# Bos taurus RHOT2 (Mitochondrial Rho GTPase 2)

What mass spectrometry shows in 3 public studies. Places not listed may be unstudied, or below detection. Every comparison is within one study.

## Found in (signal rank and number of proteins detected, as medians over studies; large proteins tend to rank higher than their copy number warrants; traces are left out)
  granulosa cells — #2700 of 4100 (1 study)
  myoblasts — #3300 of 4800 (1 study)
  kidney — #3600 of 5200 (1 study)